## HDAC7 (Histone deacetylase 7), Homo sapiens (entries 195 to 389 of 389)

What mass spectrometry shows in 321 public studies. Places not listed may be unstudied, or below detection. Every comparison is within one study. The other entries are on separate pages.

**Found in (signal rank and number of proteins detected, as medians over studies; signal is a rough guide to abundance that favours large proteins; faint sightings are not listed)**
- PANC-1 cells: #4600 of 7800 (3 studies, 4000 to 4900)
- SH-SY5Y cells: #4900 of 9000 (6 studies, 3800 to 6000)
- SW480 cells: #4800 of 8500 (3 studies, 3800 to 4900)
- DKFZ-BT66 cells: #3900 of 5700 (1 study)
- lung: #4900 of 8800 (3 studies, 1700 to 4900)
- Jurkat cells: #4500 of 7500 (6 studies, 2200 to 5300)
- BLM cells: #4600 of 7700 (1 study)
- NCI-H1975 cells: #4700 of 7900 (1 study)
- HaCaT cells (Homo sapiens with Human alphaherpesvirus 1): #4000 of 5800 (1 study)
- SK-N-BE(2) cells: #4300 of 6800 (2 studies, 3700 to 4900)
- HCCLM3 cells: #4000 of 5800 (1 study)
- cultured adipocytes: #4100 of 6000 (1 study)
- NCI-H292 cells: #4100 of 6000 (1 study)
- ME-1 cells: #4000 of 5800 (1 study)
- cancer cell lines: #4600 of 7300 (1 study)
- bone marrow plasma cells: #4100 of 5900 (1 study)
- SNU-C5 cells (Homo sapiens with Escherichia coli): #5200 of 9100 (1 study)
- HEK293 cells: #4900 of 8200 (3 studies, 910 to 5700)
- SW620 cells: #4700 of 7300 (2 studies)
- SNU-C5 cells: #4900 of 8000 (1 study)
- U1 cells (Homo sapiens with Human immunodeficiency virus 1): #4400 of 6400 (1 study)
- OV81.2 cells: #4700 of 7200 (1 study)
- synovial membrane: #4700 of 7000 (1 study)
- Calu-3 cells: #4800 of 7400 (1 study)
- valve interstitial cells: #4900 of 7600 (1 study)
- MD55A3 cells: #5000 of 7700 (1 study)
- MCF10A cells: #5200 of 8400 (2 studies, 4800 to 5700)
- LM2 cells: #4900 of 7400 (1 study)
- Calu-3 cells (Homo sapiens with Severe acute respiratory syndrome coronavirus 2): #5000 of 7400 (2 studies, 4900 to 5100)
- D283 Med cells: #5700 of 9600 (1 study)
- KYSE-270 cells: #5300 of 8300 (1 study)
- placenta barrier model: #4900 of 7000 (1 study)
- IMR-90 cells: #5000 of 7500 (1 study)
- breast: #5000 of 7300 (1 study)
- iPSC-derived astrocytes (Homo sapiens with JC polyomavirus): #5100 of 7600 (1 study)
- 22Rv1 cells: #5100 of 7300 (1 study)
- T-REx-293 cells: #5800 of 8900 (1 study)
- TT cells: #5500 of 8100 (1 study)
- medulloblastoma: #5600 of 8200 (1 study)
- mammary xenograft tumor (Homo sapiens with Mus musculus): #5600 of 8100 (1 study)
- medulloblastoma tumor: #5700 of 8300 (1 study)
- SK-MEL-28 cells: #6700 of 11000 (1 study)
- HEK293T cells: #6400 of 9600 (3 studies, 3700 to 6600)

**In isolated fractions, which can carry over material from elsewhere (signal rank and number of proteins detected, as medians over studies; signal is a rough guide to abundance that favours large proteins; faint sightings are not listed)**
- cerebral cortex, microvessels: #980 of 6100 (1 study)
- fibroblasts, cytosol: #1500 of 6100 (1 study)
- fibroblasts, cytosol (Homo sapiens with Murine respirovirus): #1700 of 5900 (1 study)

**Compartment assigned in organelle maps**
- cytosol: U2OS cells, SGBS preadipocytes
- cytosol, including cytoskeleton: HCC827 cells, NCI-H322 cells

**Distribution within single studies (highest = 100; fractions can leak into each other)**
- haematopoietic and lymphoid cancer cell lines 100, ovary cancer cell lines 76, pleura cancer cell lines 75, soft tissue cancer cell lines 71, down to prostate cancer cell lines 42
- induced pluripotent stem cells 100, HT-29 cells 88, RKO cells 57
- UT-7 cells 100, SET-2 cells 59, HEL92.1.7 cells 13, ME-1 cells 9, down to MOLM-13 cells 1
- SU.86.86 cells 100, KYSE-270 cells 58, TT cells 43, COR-L24 cells 16
- HUVEC 100, iPSC-derived endothelial cells 84, induced pluripotent stem cells 14
- PH5CH hepatocytes 100, HuH-6 cells 88, SNU-182 cells 84, SNU-387 cells 64, down to HepG2 cells 5
- K562 cells 100, LPS141 cells 97, A431 cells 87, SK-MEL-147 cells 80, down to SK-MEL-2 cells 31
- SW1990 cells 100, Panc 10.05 cells 89, AsPC-1 cells 54, PANC-1 cells 50, down to MIA PaCa-2 cells 17
- PH5CH cells 100, Huh-6 cells 89, SNU-182 cells 85, PH5CM-LTb1 cells 73, down to HepG2 cells 5
- MOLM-16 cells 100, K562 cells 20, NOMO-1 cells 14

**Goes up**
- human HEK293T cells | MLN4924 vs DMSO in cysteine-free medium | 1.6-fold (n=4)
- human iPSC-derived endothelial cells vs human induced pluripotent stem cells | iPSC-derived endothelial cells (day 21) vs undifferentiated iPSCs | 4.7-fold (n=3)
- human induced pluripotent stem cells differentiated into keratinocytes in culture | day 17 of differentiation vs day 0 | 1.7-fold (n=5)
- human K029A melanoma cells | chronic BRAF-inhibitor resistant vs parental, both DMSO-treated | 1.8-fold (n=3)
- human MCF7 breast cancer cells | tamoxifen-resistant (TAMR) cells with 4-hydroxytamoxifen vs parental cells in normal medium | 1.6-fold (n=3)
- human MIA PaCa-2 pancreatic cancer cells | hydroxychloroquine vs water control | quantified only in HCQ (n=3)
- human MO3.13 oligodendroglial cell line | PMA (96 h) vs untreated | 1.5-fold (n=3)
- human induced pluripotent stem cell-derived retinal pigment epithelium monolayers | 12 h after enzymatic dissociation vs undissociated monolayer | 2.3-fold (n=3)
- human induced pluripotent stem cell-derived retinal pigment epithelium monolayers | 48 h after enzymatic dissociation vs undissociated monolayer | 2.3-fold (n=3)
- human RPE1 cells arrested in G1 with palbociclib | palbociclib alone (enlarged) vs palbociclib plus Torin1 for 6 days | 1.5-fold (n=3)
- human RPE1 cells arrested in G1 with palbociclib | enlarged cells vs contact-inhibited cells, both in palbociclib for 6 days | 1.4-fold (n=3)
- human SH-SY5Y neuroblastoma cells | FT671 vs DMSO, undifferentiated | 1.8-fold (n=3)
- human thymus tissue | type B3 thymoma vs type A thymoma | quantified only in thymoma B3 (n=5)
- human U1 promonocytic cells latently infected with HIV-1 | prostratin vs untreated | 1.4-fold (n=3)
- human U937 promonocytic cells | prostratin vs untreated | 1.8-fold (n=3)

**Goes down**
- human A375 melanoma cells | vemurafenib (24 h) vs untreated | quantified only in untreated (n=3)
- human A549 cells | PR8 wild-type influenza A virus infection vs mock | quantified only in mock (n=6)
- primary B cells isolated from human peripheral blood and cultured | EBV infection (2 days) vs uninfected | 1.4-fold (n=3)
- primary B cells isolated from human peripheral blood and cultured | EBV infection (4 days) vs uninfected | 1.5-fold (n=3)
- primary B cells isolated from human peripheral blood and cultured | EBV infection (7 days) vs uninfected | 1.6-fold (n=3)
- primary B cells isolated from human peripheral blood and cultured | EBV infection (14 days) vs uninfected | 1.7-fold (n=3)
- primary B cells isolated from human peripheral blood and cultured | EBV infection (28 days) vs uninfected | 2.9-fold (n=3)
- human C3A hepatocellular carcinoma cells | 3D culture vs 2D culture | 2.2-fold (n=3)
- 10-week cortical organoids differentiated from human induced pluripotent stem cells vs human induced pluripotent stem cells (UCLiOO017-A-1 line) | cortical organoids (IDMA medium) vs undifferentiated iPSCs | quantified only in iPSC (n=3)
- adipocytes differentiated in culture from stromal vascular fraction cells of human subcutaneous adipose tissue | rosiglitazone vs solvent control | 2.1-fold (n=7)
- FACS-sorted erythroid cells from in vitro differentiation of human CD34+ hematopoietic stem and progenitor cells | polychromatophilic stage vs late basophilic stage | 1.8-fold (n=4)
- patient-derived GNS166 glioma stem cells cultured as adherent neural stem cell cultures | 5 µM FRB44 vs untreated | 4.2-fold (n=4)
- patient-derived GNS166 glioma stem cells cultured as adherent neural stem cell cultures | 5 µM FRB56 vs untreated | 5.6-fold (n=4)
- human HEK293 cells | FLAG-UPF3A overexpression vs wild type | quantified only in wild type (n=4)
- human HFF-1 foreskin fibroblasts | HCMV infection (72 h) vs mock, in wild-type cells | 2.1-fold (n=4)
- human HFF-1 foreskin fibroblasts | HCMV infection (72 h) vs mock, in ZAP knockout cells | 3.3-fold (n=4)
- human HFFF-TERT telomerase-immortalised foreskin fibroblasts | MVA infection with cytosine arabinoside (18 h) vs mock-infected | 1.4-fold (n=2)
- human HMC3 microglial cells | narciclasine (24 h) vs DMSO | 2.4-fold (n=3)
- human HMC3 microglial cells | Torin2 (24 h) vs DMSO | 2-fold (n=3)
- human HT-1080 cells | PSTK knockout vs wild type, both treated with BSO | 1.7-fold (n=5)
- NP-40-soluble fraction of human IMR90 lung fibroblasts | replicative senescent vs proliferative, both ATP-supplemented | 1.7-fold (n=4)
- total lysate of human IMR90 lung fibroblasts | replicative senescent vs proliferative | 1.6-fold (n=4)
- proliferative early-passage human IMR90 lung fibroblasts | DMAG-17 (3 days) vs untreated | 1.5-fold (n=3)
- human hiPSC-derived Ngn2-induced neurons vs human hiPSCs | Ngn2-induced neurons (18 days) vs hiPSCs | 7.5-fold (n=2)
- H9 human embryonic stem cells differentiating into induced neurons by NGN2 induction | day 1 vs day 0 of neuronal differentiation | 2-fold (n=2)
- H9 human embryonic stem cells differentiating into induced neurons by NGN2 induction | day 2 vs day 0 of neuronal differentiation | 2.6-fold (n=2)
- H9 human embryonic stem cells differentiating into induced neurons by NGN2 induction | day 4 vs day 0 of neuronal differentiation | 4.1-fold (n=2)
- H9 human embryonic stem cells differentiating into induced neurons by NGN2 induction | day 6 vs day 0 of neuronal differentiation | 5.3-fold (n=2); this study has 3 more such comparisons
- human iPSC-derived cells carrying doxycycline-inducible NGN2, cultured feeder-free | day 14 of neuronal induction vs undifferentiated iPSCs | 3.6-fold (n=3)
- human induced pluripotent stem cells 201B7 vs human dermal fibroblasts HDF1388 in culture | iPSC 201B7 vs parental dermal fibroblasts | 2.6-fold (n=3)
- human KOLF2.1J iPSCs differentiated into neurons in culture | day 3 of neuronal differentiation vs undifferentiated iPSCs | 3.5-fold (n=5)
- human KOLF2.1J iPSCs differentiated into neurons in culture | day 7 of neuronal differentiation vs undifferentiated iPSCs | 12-fold (n=5)
- human KOLF2.1J iPSCs differentiated into neurons in culture | day 21 of neuronal differentiation vs undifferentiated iPSCs | quantified only in day 0 (n=5)
- human KOLF2.1J iPSCs differentiated into neurons in culture | day 28 of neuronal differentiation vs undifferentiated iPSCs | quantified only in day 0 (n=5)
- immortalized human KM155C25 skeletal muscle satellite cells | differentiation day 2 (48 h) vs proliferating myoblasts (day -1) | 1.3-fold (n=3)
- immortalized human KM155C25 skeletal muscle satellite cells | differentiation day 3 (72 h) vs proliferating myoblasts (day -1) | 1.6-fold (n=3)
- immortalized human KM155C25 skeletal muscle satellite cells | differentiation day 4 (96 h) vs proliferating myoblasts (day -1) | 1.6-fold (n=3)
- human LNCaP prostate cancer cells vs human RWPE-1 benign prostate epithelial cells | LNCaP prostate cancer cells vs benign RWPE-1 cells, both in MEM | 2.2-fold (n=3)
- human MCF7 breast cancer cells | STARD7 shRNA knockdown vs control shRNA | 2-fold (n=3)
- pancreatic cells differentiated in vitro from human embryonic stem cell line HUES8 | day 59 duct-like organoids vs day 13 pancreatic progenitors | 2.3-fold (n=3)
- human PaTu-8902 pancreatic cancer cells | 500 nM brequinar (7 days) vs DMSO | 1.8-fold (n=3)
- human PaTu-8902 pancreatic cancer cells | 5 uM brequinar (7 days) vs DMSO | 2.2-fold (n=3)
- in vitro differentiated human SGBS adipocytes | 10 µM TBBPA vs DMSO (4 days) | 1.5-fold (n=4)
- in vitro differentiated human SGBS adipocytes | 10 µM TBBPS vs DMSO (4 days) | 1.6-fold (n=4)
- in vitro differentiated human SGBS adipocytes | rosiglitazone vs DMSO (8 days) | 1.6-fold (n=3)
- in vitro differentiated human SGBS adipocytes | 10 µM TBBPA vs DMSO (8 days) | 2-fold (n=4)
- in vitro differentiated human SGBS adipocytes | 10 µM TBBPS vs DMSO (8 days) | 1.6-fold (n=4)
- human SH-SY5Y neuroblastoma cells | differentiation for 10 days vs undifferentiated, wild type | 2.2-fold (n=3)
- human SK-MEL-2 melanoma cells | CDS2 knockout vs control sgRNA | 1.6-fold (n=4)
- patient-derived SU-DIPGXIII diffuse midline glioma cells | FB23-2 (8 µM, 24 h) vs DMSO | 1.9-fold (n=3)
- PMA-differentiated human THP-1 macrophages | MVA infection (12 h) vs mock-infected (12 h) | 1.5-fold (n=2)
- PMA-differentiated human THP-1 macrophages | MVA infection with cytosine arabinoside (12 h) vs mock-infected (12 h) | 1.5-fold (n=2)
- human naive pluripotent stem cells differentiated in 2D culture toward trophectoderm | 2% DMSO vs N2B27 medium without DMSO | 1.5-fold
- human U251 glioblastoma cells under continuous temozolomide treatment | temozolomide for 6 days vs untreated | 1.6-fold (n=5)
- human U251 glioblastoma cells under continuous temozolomide treatment | temozolomide for 10 days vs untreated | 1.7-fold (n=5)

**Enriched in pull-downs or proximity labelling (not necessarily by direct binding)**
- anti-FLAG pull-downs from human HCT116 colon cancer cells | FLAG-BAD pull-down vs empty vector pull-down | 8.5-fold (n=6)
- His-PARP10 pull-downs from human HCT116 cell lysate | PARP10 pull-down vs control pull-down | quantified only in PARP10 (n=4)
- streptavidin pull-downs from human U2OS cells expressing myc-BirA* constructs | myc-BirA*-TLE1 proximity labelling vs myc-BirA* alone | quantified only in TLE1 bait (n=2)
- streptavidin pull-downs from human U2OS cells expressing myc-BirA* constructs | myc-BirA*-TLE3 proximity labelling vs myc-BirA* alone | quantified only in TLE3 bait (n=2)

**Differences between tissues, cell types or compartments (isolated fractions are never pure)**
- Homo sapiens | cultured fibroblasts vs cultured keratinocytes | 3.4-fold higher (n=5)
- laser-microdissected epithelial cells from human fallopian tube lesions and high-grade serous carcinoma | FOXJ1-positive vs FOXJ1-negative epithelium | 1.6-fold lower (n=25)
- Homo sapiens | foreskin fibroblasts vs H9 embryonic stem cells | 1.6-fold higher (n=3)
- Homo sapiens | HepG2 cells vs PH5CH hepatocytes | 20-fold lower (n=3)
- Homo sapiens | HLE cells vs PH5CH hepatocytes | 1.8-fold lower (n=3)
- Homo sapiens | HUVECs vs iPSCs | 5.5-fold higher (n=3)
- Homo sapiens | KURAMOCHI vs NIHOVCAR3 cells | 1.6-fold lower (n=6)
- Homo sapiens | RKO cells vs iPSCs | 1.7-fold lower (n=3)

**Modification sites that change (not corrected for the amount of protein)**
- S109 phosphorylation (Q8WUI4): human BT-474 cells | 10% serum (10 min) vs untreated | 1.6-fold higher (n=4)
- S109 phosphorylation (Q8WUI4): human coronary artery endothelial cells in culture | VEGFA (5 min) vs untreated | quantified only in VEGFA 5 min (n=4)
- S109 phosphorylation (Q8WUI4): human coronary artery endothelial cells in culture | VEGFA (15 min) vs untreated | quantified only in VEGFA 15 min (n=4)
- S109 phosphorylation (Q8WUI4): human ML-1 cells | 10% serum (10 min) vs untreated | 2.2-fold higher (n=4)
- S109 phosphorylation (Q8WUI4): human retinal pigment epithelial cells | okadaic acid vs untreated | 1.3-fold higher (n=3)
- S109 phosphorylation (Q8WUI4): human RPE1 epithelial cells | DYRK1B-SFB overexpression (doxycycline, 36 h) vs DYRK1B control line | 1.3-fold lower (n=2)
- S109 phosphorylation (Q8WUI4): human RPE-1 retinal pigment epithelial cells | DYRK1A(WT)-SFB overexpression vs parental | 2.2-fold lower (n=4)
- S109 phosphorylation (Q8WUI4): human RPE-1 retinal pigment epithelial cells | kinase-dead DYRK1A(K188R)-SFB vs wild-type DYRK1A-SFB overexpression | 2-fold higher (n=4)
- S109 phosphorylation (Q8WUI4): human SW-480 colorectal adenocarcinoma cells | LB-100 (4 µM, 12 h) vs untreated | 2.7-fold higher (n=4)
- S155 phosphorylation (Q8WUI4): human 59M ovarian cancer cells | CT45 siRNA vs control siRNA, untreated | 14-fold lower (n=4)
- S155 phosphorylation (Q8WUI4): human RPE1 epithelial cells | DYRK1B-SFB overexpression (doxycycline, 36 h) vs DYRK1B control line | 1.8-fold higher (n=2)
- S155 phosphorylation (Q8WUI4): differentiated human SGBS adipocytes at day 12 | 2 µM rosiglitazone vs solvent control | 2.4-fold lower (n=4)
- S181 phosphorylation (Q8WUI4): human cardiac myocytes (HCM) in culture | 10% serum (10 min) vs untreated | 3.5-fold higher (n=4)
- S181 phosphorylation (Q8WUI4): human coronary artery endothelial cells in culture | VEGFA (15 min) vs untreated | 2.4-fold higher (n=4)
- S181 phosphorylation (Q8WUI4): human HaCaT cells | 10% serum (10 min) vs untreated | 2.9-fold higher (n=4)
- S181 phosphorylation (Q8WUI4): human ML-1 cells | 10% serum (10 min) vs untreated | 3.2-fold higher (n=4)
- S181 phosphorylation (Q8WUI4): human retinal pigment epithelial cells | okadaic acid vs untreated | 1.3-fold lower (n=3)
- S181 phosphorylation (Q8WUI4): human RPE1 epithelial cells | DYRK1B-SFB overexpression (doxycycline, 36 h) vs DYRK1B control line | 1.9-fold higher (n=2)
- S181 phosphorylation (Q8WUI4): differentiated human SGBS adipocytes at day 12 | 2 µM rosiglitazone vs solvent control | 2.1-fold lower (n=4)
- S181 phosphorylation (Q8WUI4): human skin-derived mast cells cultured from skin | SCF (30 min) vs untreated | 2.6-fold higher (n=3)
- S181 phosphorylation (Q8WUI4): human skin-derived mast cells cultured from foreskin tissue | SCF (30 min) vs untreated | 2.6-fold higher (n=3)
- S181 phosphorylation (Q8WUI4): human pluripotent stem cells differentiating into cerebral organoids | 4 days vs 0 min of differentiation | 1.3-fold higher (n=4)
- S283 phosphorylation (Q8WUI4): human DLD-1 cells | 10% serum (10 min) vs untreated | 3.4-fold higher (n=4)
- S358 phosphorylation (Q8WUI4): human BT-474 cells | 10% serum (10 min) vs untreated | 140-fold higher (n=4)
- S358 phosphorylation (Q8WUI4): human cardiac myocytes (HCM) in culture | 10% serum (10 min) vs untreated | 1.8-fold higher (n=4)
- S364 phosphorylation (Q8WUI4): differentiated human SGBS adipocytes at day 12 | 2 µM rosiglitazone vs solvent control | 2.5-fold lower (n=4)
- S405 phosphorylation (Q8WUI4): human BL-2 Burkitt lymphoma cells | 30 min anti-IgM stimulation vs unstimulated, both with DMSO solvent | 2-fold higher (n=2)
- S405 phosphorylation (Q8WUI4): differentiated human SGBS adipocytes at day 12 | 2 µM rosiglitazone vs solvent control | 2.2-fold lower (n=4)
- S405 phosphorylation (Q8WUI4): human SU-DHL-4 cells | additional 10% serum (10 min) vs untreated | 72-fold higher (n=4)
- S405 phosphorylation (Q8WUI4): human T24 bladder cancer cells | hypoxia and glucose deprivation vs normoxia and glucose-replete | 4-fold higher (n=3)
- S464 phosphorylation (Q8WUI4): human BL-2 Burkitt lymphoma cells | 30 min anti-IgM stimulation vs unstimulated, both with DMSO solvent | 1.4-fold higher (n=2)
- S464 phosphorylation (Q8WUI4): human cardiac myocytes (HCM) in culture | 10% serum (10 min) vs untreated | 2.5-fold higher (n=4)
- S464 phosphorylation (Q8WUI4): human DLD-1 cells | 10% serum (10 min) vs untreated | 5.6-fold higher (n=4)
- S464 phosphorylation (Q8WUI4): human HaCaT cells | 10% serum (10 min) vs untreated | 190-fold higher (n=4)
- S464 phosphorylation (Q8WUI4): human ML-1 cells | 10% serum (10 min) vs untreated | 3-fold higher (n=4)
- S464 phosphorylation (Q8WUI4): human RPE1 epithelial cells | DYRK1B-SFB overexpression (doxycycline, 36 h) vs DYRK1B control line | 1.5-fold lower (n=2)
- S482 phosphorylation (Q8WUI4): human cardiac myocytes (HCM) in culture | 10% serum (10 min) vs untreated | 53-fold lower (n=4)
- S482 phosphorylation (Q8WUI4): human ML-1 cells | 10% serum (10 min) vs untreated | 14-fold lower (n=4)
- S486 phosphorylation (Q8WUI4): human BT-474 cells | 10% serum (10 min) vs untreated | 2.1-fold higher (n=4)
- S486 phosphorylation (Q8WUI4): human cardiac myocytes (HCM) in culture | 10% serum (10 min) vs untreated | 1.5-fold higher (n=4)
- S486 phosphorylation (Q8WUI4): human coronary artery endothelial cells in culture | VEGFA (15 min) vs untreated | 2.6-fold higher (n=4)
- S486 phosphorylation (Q8WUI4): FACS-sorted erythroid cells from in vitro differentiation of human CD34+ hematopoietic stem and progenitor cells | orthochromatic stage vs polychromatophilic stage | 2.5-fold lower (n=4)
- S486 phosphorylation (Q8WUI4): human Jurkat T cells | activation for 18 h vs unstimulated | 1.7-fold higher (n=3)
- S486 phosphorylation (Q8WUI4): human ML-1 cells | 10% serum (10 min) vs untreated | 2.2-fold higher (n=4)
- S486 phosphorylation (Q8WUI4): differentiated human SGBS adipocytes at day 12 | 2 µM rosiglitazone vs solvent control | 1.5-fold lower (n=4)
- S486 phosphorylation (Q8WUI4): human U251 glioblastoma cells | 1 µM ALGERNON (72 h) vs untreated | 2-fold higher (n=4)
- S487 phosphorylation (Q8WUI4): human MIA PaCa-2 pancreatic cancer cells | MRTX1257 (24 h) vs DMSO | 1.4-fold higher (n=4)
- S507 phosphorylation (Q8WUI4): human cardiac myocytes (HCM) in culture | 10% serum (10 min) vs untreated | 7.9-fold higher (n=4)
- S507 phosphorylation (Q8WUI4): human DLD-1 cells | 10% serum (10 min) vs untreated | 10-fold higher (n=4)
- S507 phosphorylation (Q8WUI4): human ML-1 cells | 10% serum (10 min) vs untreated | 12-fold higher (n=4)
- S595 phosphorylation (Q8WUI4): human RPE1 epithelial cells | DYRK1B-SFB overexpression (doxycycline, 36 h) vs DYRK1B control line | 1.4-fold lower (n=2)
- T286 phosphorylation (Q8WUI4): human HaCaT cells | 10% serum (10 min) vs untreated | 5.5-fold lower (n=4)
- T356 and/or S358 phosphorylation (Q8WUI4): differentiated human SGBS adipocytes at day 12 | 2 µM rosiglitazone vs solvent control | 4.2-fold lower (n=4)
- T366 phosphorylation (Q8WUI4): differentiated human SGBS adipocytes at day 12 | 2 µM rosiglitazone vs solvent control | 7.9-fold lower (n=4)
- T52 phosphorylation (Q8WUI4): human cardiac myocytes (HCM) in culture | 10% serum (10 min) vs untreated | 14-fold higher (n=4)